PF3D7_1139900, ER membrane protein complex subunit 8, putative, Plasmodium falciparum [Q8IHW7]

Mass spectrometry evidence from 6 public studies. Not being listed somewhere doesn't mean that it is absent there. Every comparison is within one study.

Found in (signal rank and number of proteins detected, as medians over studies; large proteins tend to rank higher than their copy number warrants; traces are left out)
gametocytes; rank 1200 of 4300 (1 study)
asexual blood stage (Plasmodium falciparum with Homo sapiens); rank 1400 of 5900 (1 study)
cultured cells; rank 1300 of 3800 (2 studies, 1200 to 1400)
stage V gametocytes; rank 980 of 2300 (1 study)
cultured cells (Plasmodium falciparum with Homo sapiens); rank 1300 of 2600 (1 study)

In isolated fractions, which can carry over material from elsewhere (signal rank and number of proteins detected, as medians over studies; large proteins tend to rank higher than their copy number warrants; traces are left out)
gametocytes, 45-60% sucrose fraction; rank 240 of 1700 (1 study)
gametocytes, 25-35% sucrose fraction; rank 280 of 1600 (1 study)
gametocytes, 35-45% sucrose fraction; rank 290 of 1700 (1 study)